== RPS22A Small ribosomal subunit protein uS8A in Saccharomyces cerevisiae ==

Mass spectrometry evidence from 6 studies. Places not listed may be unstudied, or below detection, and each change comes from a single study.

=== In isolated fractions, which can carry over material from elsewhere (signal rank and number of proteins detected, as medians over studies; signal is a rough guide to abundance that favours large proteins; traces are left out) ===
  cultured cells, nucleus; rank 180 of 3400 (1 study)
  cultured cells, chromatin; rank 600 of 4000 (1 study)

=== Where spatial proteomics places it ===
  ribosome; yeast cells

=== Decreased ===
  nitrogen limitation (C/N 50) vs carbon limitation, in Saccharomyces cerevisiae chemostat cultures at dilution rate 0.2 per hour: 1.4× (n=2)

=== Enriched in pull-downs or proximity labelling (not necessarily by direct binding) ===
  Prp43-TAP pull-down vs untagged control pull-down, in TAP pull-downs from Saccharomyces cerevisiae BY4741 cells grown in YPD: 7× (n=4)